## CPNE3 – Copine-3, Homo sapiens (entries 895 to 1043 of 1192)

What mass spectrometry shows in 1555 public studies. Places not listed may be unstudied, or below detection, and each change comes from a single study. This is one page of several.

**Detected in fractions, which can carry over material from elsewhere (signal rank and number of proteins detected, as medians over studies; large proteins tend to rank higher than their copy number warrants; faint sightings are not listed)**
* MDA-MB-231 cells, extracellular vesicles | rank 300 of 1800 (6 studies, 160 to 540)
* HCT116 cells, membranes | rank 390 of 3100 (2 studies, 160 to 620)
* SK-OV-3 cells, extracellular vesicles | rank 240 of 1200 (1 study)
* HEK293F cells, cytoplasm | rank 550 of 5700 (1 study)
* HCT116 cells, cytoplasm | rank 400 of 3000 (2 studies, 170 to 630)
* iPSC-derived astrocytes, extracellular vesicles | rank 450 of 3600 (1 study)
* MCF10A cells, extracellular vesicles | rank 290 of 1500 (2 studies, 140 to 440)
* HEK293 cells, nucleus | rank 260 of 1200 (1 study)
* white matter, extracellular vesicles | rank 440 of 3500 (1 study)
* NCI-H358 cells in decellularized lung scaffold, extracellular matrix extract (Homo sapiens with Rattus norvegicus) | rank 410 of 3000 (1 study)
* cardiac progenitor cells, extracellular vesicles | rank 280 of 1300 (1 study)
* engineered vascular tissue, ECM-enriched extract (guanidine) | rank 680 of 7800 (1 study)
* iPSC-derived astrocytes, extracellular vesicles (Homo sapiens with JC polyomavirus) | rank 460 of 3600 (1 study)
* MDA-MB-231 cells, cytosol | rank 510 of 4200 (1 study)
* HT-1197 cells, amyloid fraction | rank 300 of 1500 (1 study)
* fetal cortex cerebroids, insoluble extracellular matrix fraction | rank 390 of 2500 (1 study)
* bronchial epithelial cells, mucus | rank 490 of 4000 (1 study)
* appendix, lysosome-enriched fraction | rank 360 of 2100 (1 study)
* nasal epithelial cells, mucus | rank 500 of 4000 (1 study)
* HCT116 cells, nucleus | rank 470 of 3500 (3 studies, 320 to 1200)
* U2OS cells, mitochondria-enriched membranes | rank 500 of 3900 (1 study)
* glioma cells, extracellular vesicles | rank 250 of 980 (1 study)
* HT-29 cells, extracellular vesicles | rank 380 of 2300 (1 study)
* HFFF-TERT fibroblasts, cell surface | rank 350 of 1900 (2 studies, 260 to 440)
* HEK293T cells, lysosomes | rank 420 of 2700 (1 study)
* breast adipose tissue, extracellular vesicles | rank 400 of 2300 (1 study)
* bronchoalveolar lavage fluid, depleted of abundant proteins | rank 340 of 1700 (1 study)
* HEK293 cells, soluble fraction | rank 550 of 4300 (1 study)
* fetal cortex cerebroids, cellular CHAPS-soluble fraction | rank 440 of 2700 (1 study)
* LoVo cells, extracellular vesicles | rank 390 of 2000 (1 study)
* MIHA cells, extracellular vesicles | rank 370 of 1800 (1 study)
* MRC-5 cells, membranes | rank 460 of 2800 (1 study)
* engineered vascular tissue, soluble extract | rank 790 of 8100 (1 study)
* cerebral cortex, microvessels | rank 690 of 6100 (1 study)
* Expi293F cells, extracellular vesicles | rank 480 of 2900 (1 study)
* aorta, anion exchange late peak | rank 370 of 1700 (1 study)
* carotid atherosclerotic plaque, extracellular vesicles | rank 290 of 980 (2 studies, 270 to 300)
* IMR-90 cells, soluble fraction | rank 780 of 7100 (1 study)
* virions (Zaire ebolavirus with Homo sapiens) | rank 550 of 3300 (1 study)
* vascular smooth muscle cells, extracellular vesicles | rank 600 of 3900 (1 study)
* RPE1 cells, chromatin | rank 650 of 4600 (1 study)
* primary NK cells, extracellular vesicles | rank 400 of 1700 (1 study)
* HIPEC cells, extracellular vesicles (Homo sapiens with Human betaherpesvirus 5) | rank 480 of 2300 (1 study)
* 16HBE14o- cells, microvesicles | rank 620 of 3800 (1 study)
* trophectoderm stem cells, extracellular vesicles | rank 480 of 2300 (1 study)
* virions (Human betaherpesvirus 5 with Homo sapiens) | rank 540 of 2800 (1 study)
* foreskin fibroblasts, cytoplasm | rank 790 of 5900 (1 study)
* lung, extracellular vesicles | rank 450 of 1800 (1 study)
* ARPE-19 cells, extracellular vesicles | rank 440 of 1700 (1 study)
* seminal plasma, extracellular vesicles | rank 510 of 2200 (1 study)
* neuroblastoma xenograft, plasma membrane | rank 710 of 4300 (1 study)
* brain microvascular endothelial cells, extracellular vesicles | rank 430 of 1500 (1 study)
* keratinocytes, integrin adhesion complexes | rank 420 of 1500 (1 study)
* HIPEC cells, extracellular vesicles | rank 520 of 2200 (1 study)
* plasma cells, cell surface | rank 650 of 3500 (1 study)
* A549 cells, late endosomes (Homo sapiens with Influenza A virus) | rank 940 of 7200 (1 study)
* skin, cellular extract | rank 430 of 1500 (1 study)
* BEAS-2B cells, cytoplasm | rank 700 of 3800 (1 study)
* colorectal cancer organoids, culture medium | rank 700 of 3700 (1 study)
* A549 cells, early endosomes (Homo sapiens with Influenza A virus) | rank 1000 of 7400 (1 study)
* NBL-S cells, plasma membrane | rank 820 of 4800 (1 study)
* retina, RIPA buffer extract | rank 800 of 4600 (1 study)
* retinal pigment epithelium, mitochondria-enriched fraction | rank 760 of 4100 (1 study)
* HEK293F cells, cytosol | rank 640 of 2900 (1 study)
* glioblastoma cells, mitochondria-associated membranes | rank 1000 of 7500 (1 study)
* KE-37 cells, centrosomes | rank 660 of 3000 (1 study)
* aorta, whole extract | rank 550 of 2000 (1 study)
* pancreatic cancer cell lines, nucleus | rank 670 of 2800 (1 study)
* K562 cells, NP-40-soluble fraction | rank 940 of 5400 (1 study)
* HEK293T cells, microsomes | rank 970 of 5600 (1 study)
* L363 cells, cell surface | rank 710 of 3000 (1 study)
* NLF cells, plasma membrane | rank 860 of 4300 (1 study)
* PNT2 cells, membranes | rank 720 of 3000 (1 study)
* 16HBE14o- cells, microvesicles (Homo sapiens with Mycobacteroides abscessus) | rank 880 of 4500 (1 study)
* HEK293 cells, nucleoplasm | rank 800 of 3700 (2 studies, 680 to 920)
* C91/PL cells, virions (Homo sapiens with Human T-lymphotropic virus 1) | rank 600 of 2100 (1 study)
* HEK293T cells, FUS droplets | rank 650 of 2400 (1 study)
* kidney organoids, cellular fraction | rank 850 of 4100 (1 study)
* iPSC-derived cardiac fibroblast matrix, decellularized extracellular matrix | rank 1000 of 5700 (1 study)
* AC16 cells, extracellular vesicles | rank 600 of 2000 (1 study)
* iPSC-derived cortical neurons, insoluble fraction | rank 760 of 3200 (1 study)
* PANC-1 cells, extracellular vesicles | rank 680 of 2500 (1 study)
* KBM-7 cells, chromatin | rank 780 of 3200 (1 study)
* MDA-MB-231 cells, nucleus | rank 930 of 4600 (1 study)
* angular gyrus, Sarkosyl-soluble fraction | rank 890 of 4000 (1 study)
* MOLM-14 cells, extracellular vesicles | rank 760 of 2800 (1 study)
* naive pluripotent stem cells, chromatin | rank 1100 of 5600 (1 study)
* HEK293 cells, mitochondria | rank 1200 of 6900 (3 studies, 440 to 1300)
* Caco-2 cells, membranes | rank 740 of 2600 (1 study)
* SU-DHL-5 cells, chromatin | rank 840 of 3400 (1 study)
* NB-EBC1 cells, plasma membrane | rank 1000 of 5000 (1 study)
* iPSC-derived motor neurons, synaptosomes | rank 870 of 3300 (1 study)
* umbilical vein endothelial cells, mitochondria (Homo sapiens with Acinetobacter baumannii) | rank 760 of 2600 (1 study)
* kidney organoids, extracellular matrix | rank 930 of 3500 (1 study)
* liver, microsomes | rank 1000 of 3800 (1 study)
* SH-SY5Y cells, plasma membrane | rank 1200 of 4600 (1 study)
* Jurkat cells, extracellular vesicles | rank 1000 of 3600 (1 study)
* Huh7 cells, cytoplasm | rank 1300 of 5700 (1 study)
* hippocampus, RIPA buffer extract | rank 1200 of 4200 (1 study)
* angular gyrus, sarkosyl-insoluble fraction | rank 1600 of 7500 (1 study)
* cerebral cortex, synaptoneurosomes | rank 1400 of 5400 (1 study)
* HBEC34-KT cells, culture medium | rank 1300 of 5000 (1 study)
* HEK293 cells, chromatin | rank 1300 of 4500 (1 study)
* IMR-5 cells, plasma membrane | rank 1300 of 4500 (1 study)
* HEK293F cells, nucleus | rank 1500 of 5100 (1 study)

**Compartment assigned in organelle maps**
* cytosol | U2OS cells, Flp-In 293 cells, HFFF2 cells, HEK293 cells, SGBS adipocytes, SGBS preadipocytes, THP-1 cells, iNeurons, HaCaT cells, iPSC-CMs, CFBE41o- cells, A549 cells
* cytoplasm | MRC-5 cells, fibroblasts, liver, HCT116 cells

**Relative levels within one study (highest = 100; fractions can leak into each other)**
* HBMEC/ciB cells plasma membrane 100, HBMEC/ciB cells crude membranes 55, hCMEC/D3 cells plasma membrane 48, hCMEC/D3 cells crude membranes 27
* SK-BR-3 cells 100, LCC2 cells 69, MCF7 cells 62, HCC1954 cells 41, down to BT-549 cells 29
* HCC2157 cells 100, MDA-MB-453 cells 51, HCC1599 cells 45, SUM185PE cells 41, down to BT-549 cells 31
* Kupffer cells 100, hepatocytes 81, liver sinusoidal endothelial cells 47, hepatic stellate cells 34
* foreskin fibroblasts 100, induced pluripotent stem cells 53, embryoid bodies 44
* RKO cells 100, HT-29 cells 26, induced pluripotent stem cells 25
* EBV B lymphoblastoid cells cell surface 100, RS4;11 cells cell surface 92, REH cells cell surface 60, SUP-B15 cells cell surface 53, down to BEL-1 cells cell surface 15
* SD-1 cells 100, OCI-AML5 cells 97, RS4;11 cells 88, MOLM-13 cells 60, down to HEL92.1.7 cells 5
* SH-4 cells 100, SK-MEL-1 cells 82, A375 cells 69, RPMI-7951 cells 50, down to SK-MEL-3 cells 37
* foreskin fibroblasts 100, 2102Ep cells 49, embryonic stem cells 42
* SK-BR-3 cells membranes 100, Caco-2 cells membranes 15, PNT2 cells membranes 14
* fractions of trophectoderm stem cells: extracellular vesicles 100, whole 36
* CAL-33 cells 100, HEK293T cells 70, SK-N-AS cells 44, Jurkat cells 26
* PLC/PRF/5 cells 100, SNU-182 cells 80, Huh7 cells 59, PH5CH hepatocytes 57, down to Hep3B cells 23
* MCF7 cells 100, A431 cells 63, BLM cells 41, NCI-H1975 cells 40, down to K562 cells 16
* U266 cells extracellular vesicles 100, H929 cells extracellular vesicles 24, MM.1S cells extracellular vesicles 23
* SW1990 cells 100, Panc 10.05 cells 75, PANC-1 cells 63, HPAC cells 58, down to MIA PaCa-2 cells 41
* PLC/PRF/5 cells 100, SNU-182 cells 80, Huh7 cells 59, PH5CM-LTb1 cells 58, down to Hep3B cells 23
* NCI-H1975 cells culture medium 100, NCI-H1437 cells culture medium 71, NCI-H23 cells culture medium 15
* astrocytes 100, GIN31 cells 74, GIN8 cells 28, GIN28 cells 19
* GIN31 cells membranes 100, astrocytes membranes 91, GIN8 cells membranes 53, GIN28 cells membranes 36
* KURAMOCHI cells 100, SK-OV-3 cells 87, ES-2 cells 85, OVSAHO cells 82, down to CaOV3 cells 35
* fractions of neural stem cells: cytosol 100, whole 94, nucleus 39
* fractions of DiFi cells: extracellular vesicles 100, non-vesicular fraction 38, heavy extracellular vesicles 20
* K562 cells 100, MOLM-16 cells 49, NOMO-1 cells 34
* fractions of MDA-MB-231 cells: small extracellular vesicles 100, large extracellular vesicles 74, motile vesicles 67, blebbisomes 38

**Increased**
* PeS-9 (4 µM, 48 h) vs DMSO vehicle, in human 22Rv1 prostate cancer cells: 1.6× (n=3)
* 22Rv1 prostate cancer cells vs benign RWPE-1 cells, both in MEM, in human 22Rv1 prostate cancer cells vs human RWPE-1 benign prostate epithelial cells: 2.2× (n=3)
* RS-35d (20 µM, 24 h) vs DMSO vehicle, in human BxPC-3 pancreatic ductal adenocarcinoma cells: 13× (n=3)
* rosiglitazone vs solvent control, in adipocytes differentiated in culture from stromal vascular fraction cells of human subcutaneous adipose tissue: 1.5× (n=7)
* MG132 vs DMSO in cysteine-free medium, in human HEK293T cells: 1.7× (n=4)
* MERS-CoV infection (24 h) vs mock, in human Huh7 hepatoma cells: 1.4× (n=3)
* Zika virus infection vs mock, in empty-vector control cells, in human Huh7.5 hepatoma cells transduced with lentivirus: 1.9× (n=4)
* day 1 vs day 0 of neuronal differentiation, in H9 human embryonic stem cells differentiating into induced neurons by NGN2 induction: 1.4× (n=2)
* day 2 vs day 0 of neuronal differentiation, in H9 human embryonic stem cells differentiating into induced neurons by NGN2 induction: 1.5× (n=2)
* day 4 vs day 0 of neuronal differentiation, in H9 human embryonic stem cells differentiating into induced neurons by NGN2 induction: 1.5× (n=2)
* day 8 vs day 0 of neuronal differentiation, in H9 human embryonic stem cells differentiating into induced neurons by NGN2 induction: 1.7× (n=2); this study has 5 more such comparisons
* day 60 vs day 5 of maturation, cTnC D65A mutant, in human iPSC-derived cardiomyocytes: 1.7× (n=3)
* day 17 of differentiation vs day 0, in human induced pluripotent stem cells differentiated into keratinocytes in culture: 2× (n=5)
* chronic BRAF-inhibitor resistant vs parental, both DMSO-treated, in human K029A melanoma cells: 1.3× (n=3)
* ATP6V1E1 knockdown vs non-targeting control, in lysosomes isolated by Lyso-IP from human K562 CRISPRi cells (total lysosomal extract): 1.9× (n=3)
* LNCaP prostate cancer cells vs benign RWPE-1 cells, both in MEM, in human LNCaP prostate cancer cells vs human RWPE-1 benign prostate epithelial cells: 3× (n=3)